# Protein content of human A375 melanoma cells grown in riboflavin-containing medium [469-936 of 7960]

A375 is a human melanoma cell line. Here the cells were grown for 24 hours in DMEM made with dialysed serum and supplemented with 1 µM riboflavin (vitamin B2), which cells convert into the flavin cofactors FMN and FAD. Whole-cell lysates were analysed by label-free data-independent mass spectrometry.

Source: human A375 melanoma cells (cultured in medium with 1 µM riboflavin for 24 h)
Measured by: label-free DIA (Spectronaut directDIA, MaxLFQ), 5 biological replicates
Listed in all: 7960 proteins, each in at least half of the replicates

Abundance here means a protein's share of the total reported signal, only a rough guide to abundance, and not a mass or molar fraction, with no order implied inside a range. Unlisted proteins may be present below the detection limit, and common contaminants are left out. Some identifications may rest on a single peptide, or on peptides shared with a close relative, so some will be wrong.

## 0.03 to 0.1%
ABCE1 [P61221]
ACADVL [P49748]
ACO1 [P21399]
ADRM1 [Q16186]
AIMP1 [Q12904]
AIMP2 [Q13155]
ANXA11 [P50995]
API5 [Q9BZZ5]
APRT [P07741]
ARHGEF1 [Q92888]
ATP1B3 [P54709]
ATP5PB [P24539]
BLMH [Q13867]
BSG [P35613]
CAVIN1 [Q6NZI2]
CBR1 [P16152]
CMPK1 [P30085]
CNP [P09543]
COLGALT1 [Q8NBJ5]
COPG1 [Q9Y678]
COX7A2 [P14406]
CPOX [P36551]
CSDE1 [O75534]
CTNNA1 [P35221]
CTPS1 [P17812]
CYB5R3 [P00387]
DAD1 [P61803]
DDX27 [Q96GQ7]
DDX46 [Q7L014]
DIS3 [Q9Y2L1]
DLST [P36957]
DNAJB1 [P25685]
DPM1 [O60762]
EFTUD2 [Q15029]
EIF2S2 [P20042]
EIF2S3 [P41091]
EIF5 [P55010]
EMG1 [Q92979]
EPHA2 [P29317]
ETFB [P38117]
EZR [P15311]
FUBP1 [Q96AE4]
GCN1 [Q92616]
GET3 [O43681]
GNAS [Q5JWF2]
GNB1 [P62873]
GOT2 [P00505]
H1-2 [P16403]
HADHA [P40939]
HNRNPL [P14866]
HSD17B4 [P51659]
HSPB1 [P04792]
IQGAP1 [P46940]
LAMP1 [P11279]
LMAN2 [Q12907]
LONP1 [P36776]
LRRC47 [Q8N1G4]
MAGOHB [Q96A72]
MAT2B [Q9NZL9]
MCM6 [Q14566]
MKI67 [P46013]
MPDU1 [O75352]
MYG1 [Q9HB07]
NES [P48681]
OLA1 [Q9NTK5]
OTUB1 [Q96FW1]
PDAP1 [Q13442]
PDHA1 [P08559]
PFN2 [P35080]
PGAM5 [Q96HS1]
PPP1CA [P62136]
PQBP1 [O60828]
PRDX4 [Q13162]
PRKCSH [P14314]
PRMT1 [Q99873]
PSMA5 [P28066]
PSMB2 [P49721]
PSMB4 [P28070]
PSMD2 [Q13200]
PSMD7 [P51665]
PSME3 [P61289]
PYGM [P11217]
RAB14 [P61106]
RAC1 [P63000]
RAC3 [P60763]
RANGAP1 [P46060]
RPL32 [P62910]
RPS15 [P62841]
RPSA [P08865]
RRM2 [P31350]
SEPTIN7 [Q16181]
SF1 [Q15637]
SF3A1 [Q15459]
SF3B6 [Q9Y3B4]
SLC25A3 [Q00325]
SLIRP [Q9GZT3]
SMS [P52788]
SND1 [Q7KZF4]
SNRPE [P62304]
SRP9 [P49458]
STT3A [P46977]
TBCA [O75347]
TJP1 [Q07157]
TLN1 [Q9Y490]
TMEM109 [Q9BVC6]
TOMM20 [Q15388]
TOMM40 [O96008]
TXNDC17 [Q9BRA2]
TXNRD1 [Q16881]
UGP2 [Q16851]
USP5 [P45974]
VAT1 [Q99536]
VBP1 [P61758]
VCL [P18206]
WARS1 [P23381]
XPO1 [O14980]
YWHAH [Q04917]
ZYX [Q15942]

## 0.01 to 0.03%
AASDHPPT [Q9NRN7]
ACADM [P11310]
ACP1 [P24666]
ACSL3 [O95573]
ACTA1 [P68133]
ACTR1A [P61163]
ACTR2 [P61160]
ADH5 [P11766]
AIFM1 [O95831]
AIP [O00170]
AK1 [P00568]
ALDH18A1 [P54886]
ALDH9A1 [P49189]
AP1M1 [Q9BXS5]
AP2B1 [P63010]
APEH [P13798]
APEX1 [P27695]
ARHGAP1 [Q07960]
ARHGEF2 [Q92974]
ARL3 [P36405]
ARPC1B [O15143]
ARPC2 [O15144]
ARPC5 [O15511]
ATP6V1A [P38606]
BCCIP [Q9P287]
BCLAF1 [Q9NYF8]
BLVRA [P53004]
BOLA2 [Q9H3K6]
BYSL [Q13895]
CAPG [P40121]
CAPN2 [P17655]
CARS1 [P49589]
CAT [P04040]
CCDC124 [Q96CT7]
CCDC154 [A6NI56]
CCDC86 [Q9H6F5]
CDC5L [Q99459]
CDK2AP1 [O14519]
CDV3 [Q9UKY7]
CERS2 [Q96G23]
CHCHD2 [Q9Y6H1]
CHMP4B [Q9H444]
CIRBP [Q14011]
CKAP4 [Q07065]
CKAP5 [Q14008]
CLIC4 [Q9Y696]
CLUH [O75153]
CNDP2 [Q96KP4]
CNTNAP4 [Q9C0A0]
COPB1 [P53618]
COPE [O14579]
COPS3 [Q9UNS2]
CORO1B [Q9BR76]
CORO1C [Q9ULV4]
CPNE3 [O75131]
CPSF6 [Q16630]
CPSF7 [Q8N684]
CSNK2B [P67870]
CSRP1 [P21291]
CTSC [P53634]
CYC1 [P08574]
DCPS [Q96C86]
DDT [P30046]
DDX1 [Q92499]
DDX42 [Q86XP3]
DDX47 [Q9H0S4]
DEK [P35659]
DHX30 [Q7L2E3]
DIAPH1 [O60610]
DLD [P09622]
DNAJB11 [Q9UBS4]
DNAJC7 [Q99615]
DNM2 [P50570]
DNMT1 [P26358]
DNTTIP1 [Q9H147]
DYNC1H1 [Q14204]
ECH1 [Q13011]
EDF1 [O60869]
EEF1A1 [P68104]
EEF1E1 [O43324]
EFHD2 [Q96C19]
EHD1 [Q9H4M9]
EIF2A [Q9BY44]
EIF2S3B [Q2VIR3]
EIF3K [Q9UBQ5]
EIF3M [Q7L2H7]
EIF4E [P06730]
EIF4G2 [P78344]
EIF5B [O60841]
ELOB [Q15370]
ENO3 [P13929]
ENSA [O43768]
ERP44 [Q9BS26]
ESYT1 [Q9BSJ8]
ETFA [P13804]
ETHE1 [O95571]
FABP5 [Q01469]
FARSA [Q9Y285]
FARSB [Q9NSD9]
FKBP2 [P26885]
FTSJ3 [Q8IY81]
FUBP3 [Q96I24]
FXR1 [P51114]
GDI1 [P31150]
GGCT [O75223]
GLO1 [Q04760]
GLOD4 [Q9HC38]
GLS [O94925]
GLUD1 [P00367]
GNB2 [P62879]
GNE [Q9Y223]
GNG12 [Q9UBI6]
GNL3 [Q9BVP2]
GOT1 [P17174]
GPS1 [Q13098]
GRB2 [P62993]
GSR [P00390]
GSS [P48637]
GTF2I [P78347]
GTPBP1 [O00178]
HACD3 [Q9P035]
HCFC1 [P51610]
HDAC1 [Q13547]
HK1 [P19367]
HK2 [P52789]
HLA-DRA [P01903]
HMGB3 [O15347]
HNRNPA3 [P51991]
HNRNPR [O43390]
HPRT1 [P00492]
HSP90AB3P [Q58FF7]
HSP90B2P [Q58FF3]
IDE [P14735]
IDH1 [O75874]
IDH3A [P50213]
IGF2BP1 [Q9NZI8]
IK [Q13123]
IMMT [Q16891]
IMPA1 [P29218]
IPO4 [Q8TEX9]
IPO9 [Q96P70]
KARS1 [Q15046]
KIF5B [P33176]
KRR1 [Q13601]
LARP1 [Q6PKG0]
LARP4 [Q71RC2]
LASP1 [Q14847]
LETM1 [O95202]
LMAN1 [P49257]
LMNB2 [Q03252]
LTA4H [P09960]
LUC7L2 [Q9Y383]
LYPLA1 [O75608]
MAD2L1 [Q13257]
MAGOH [P61326]
MAPK1 [P28482]
MAPRE1 [Q15691]
MCTS1 [Q9ULC4]
MOGS [Q13724]
MRI1 [Q9BV20]
MRPS27 [Q92552]
MRPS34 [P82930]
MSH2 [P43246]
MSH6 [P52701]
MTA2 [O94776]
MTHFD2 [P13995]
MTREX [P42285]
MYDGF [Q969H8]
MYO1C [O00159]
MYOF [Q9NZM1]
NAA15 [Q9BXJ9]
NAA50 [Q9GZZ1]
NAT10 [Q9H0A0]
NDUFS3 [O75489]
NEDD8 [Q15843]
NMT1 [P30419]
NOL6 [Q9H6R4]
NOLC1 [Q14978]
NOP14 [P78316]
NOP2 [P46087]
NOP56 [O00567]
NPEPPS [P55786]
NRDC [O43847]
NSA2 [O95478]
NUMA1 [Q14980]
NUP107 [P57740]
NUP93 [Q8N1F7]
NUP98 [P52948]
OXSR1 [O95747]
P4HB [P07237]
PABPN1 [Q86U42]
PAFAH1B1 [P43034]
PAFAH1B2 [P68402]
PAK2 [Q13177]
PARP1 [P09874]
PCMT1 [P22061]
PDCD10 [Q9BUL8]
PDCD6 [O75340]
PDCD6IP [Q8WUM4]
PDHB [P11177]
PDLIM7 [Q9NR12]
PEPD [P12955]
PES1 [O00541]
PFAS [O15067]
PFN3 [P60673]
PGLS [O95336]
PGM2 [Q96G03]
PLCB3 [Q01970]
PLP2 [Q04941]
PMPCB [O75439]
PNP [P00491]
PNPT1 [Q8TCS8]
POGZ [Q7Z3K3]
POLDIP2 [Q9Y2S7]
PPA2 [Q9H2U2]
PPID [Q08752]
PPIH [O43447]
PPM1G [O15355]
PPME1 [Q9Y570]
PRKAR1A [P10644]
PRMT5 [O14744]
PRPF31 [Q8WWY3]
PRPF4 [O43172]
PRPF6 [O94906]
PSIP1 [O75475]
PSMA2 [P25787]
PSMB3 [P49720]
PSMB5 [P28074]
PSMC5 [P62195]
PSMC6 [P62333]
PSMD1 [Q99460]
PSMD12 [O00232]
PSMD4 [P55036]
PSMD5 [Q16401]
PSME1 [Q06323]
PSPC1 [Q8WXF1]
PTPA [Q15257]
PTPN1 [P18031]
PUM3 [Q15397]
QDPR [P09417]
RAB10 [P61026]
RAB1B [Q9H0U4]
RALY [Q9UKM9]
RBBP5 [Q15291]
RBM12 [Q9NTZ6]
RBMX [P38159]
RNF213 [Q63HN8]
RNPEP [Q9H4A4]
RNPS1 [Q15287]
RPA1 [P27694]
RPA3 [P35244]
RPL35A [P18077]
RPL39/RPL39P5 [P62891]
RPS17 [P08708]
RPS27L [Q71UM5]
RPS6KA3 [P51812]
RTCB [Q9Y3I0]
S100A4 [P26447]
SART3 [Q15020]
SBDS [Q9Y3A5]
SCAMP3 [O14828]
SEC31A [O94979]
SEC61A1 [P61619]
SEC61G [P60059]
SEPTIN2 [Q15019]
SET [Q01105]
SF3A3 [Q12874]
SF3B4 [Q15427]
SFXN1 [Q9H9B4]
SH3GL1 [Q99961]
SH3KBP1 [Q96B97]
SIGMAR1 [Q99720]
SLC25A11 [Q02978]
SLC25A24 [Q6NUK1]
SLC25A4 [P12235]
SMC1A [Q14683]
SMC4 [Q9NTJ3]
SNRNP70 [P08621]
SNRPA [P09012]
SNRPGP15/SNRPG [A8MWD9]
SNX3 [O60493]
SORD [Q00796]
SPCS2 [Q15005]
SPTBN1 [Q01082]
SRP54 [P61011]
SRPRA [P08240]
SRPRB [Q9Y5M8]
SRRM2 [Q9UQ35]
SRRT [Q9BXP5]
SRSF1 [Q07955]
SRSF6 [Q13247]
SSR1 [P43307]
SSR3 [Q9UNL2]
SSRP1 [Q08945]
STMN1 [P16949]
STOML2 [Q9UJZ1]
SYPL1 [Q16563]
TARDBP [Q13148]
TBCB [Q99426]
TCERG1 [O14776]
TCOF1 [Q13428]
TECR [Q9NZ01]
TFAM [Q00059]
TIAL1 [Q01085]
TIMM50 [Q3ZCQ8]
TM9SF3 [Q9HD45]
TMEM165 [Q9HC07]
TMEM43 [Q9BTV4]
TMPRSS9 [Q7Z410]
TMX1 [Q9H3N1]
TOMM34 [Q15785]
TOMM70 [O94826]
TPD52L2 [O43399]
TPR [P12270]
TRIP13 [Q15645]
TRMT112 [Q9UI30]
TSR1 [Q2NL82]
TTI2 [Q6NXR4]
TUBA1C [Q9BQE3]
TUBB3 [Q13509]
TWF1 [Q12792]
TWF2 [Q6IBS0]
TXNDC5 [Q8NBS9]
TXNL1 [O43396]
U2SURP [O15042]
UAP1 [Q16222]
UBAP2L [Q14157]
UBE2D3 [P61077]
UBE2S [Q16763]
UBE2T [Q9NPD8]
UBXN1 [Q04323]
UCHL5 [Q9Y5K5]
UGDH [O60701]
UHRF1 [Q96T88]
UMPS [P11172]
UQCRC1 [P31930]
USO1 [O60763]
USP14 [P54578]
USP7 [Q93009]
UTP14A [Q9BVJ6]
VAPA [Q9P0L0]
VARS1 [P26640]
VAV2 [P52735]
VDAC3 [Q9Y277]
VPS33A [Q96AX1]
VPS35 [Q96QK1]
WDR77 [Q9BQA1]
XPO7 [Q9UIA9]
YBX3 [P16989]
ZNF207 [O43670]